Bifunctional glutamate/proline--tRNA ligase (5567071) in Aedes aegypti [A0A6I8U6N0]

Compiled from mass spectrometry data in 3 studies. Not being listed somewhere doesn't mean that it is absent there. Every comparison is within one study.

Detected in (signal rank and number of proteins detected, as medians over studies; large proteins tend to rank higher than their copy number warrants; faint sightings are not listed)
- testis (Aedes aegypti with Wolbachia pipientis) — no. 140 of 2400 (1 study)
- Aag-2 cells — no. 380 of 1400 (1 study)
- Aag-2 cells (Aedes aegypti with Chikungunya virus) — no. 400 of 1300 (1 study)
- adult female — no. 310 of 450 (1 study)
- larva — no. 430 of 860 (1 study)
- embryo (Aedes aegypti with Wolbachia pipientis) — no. 480 of 1000 (1 study)

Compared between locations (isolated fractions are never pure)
- early embryo vs testis, in Aedes aegypti: 4.9× lower (n=3)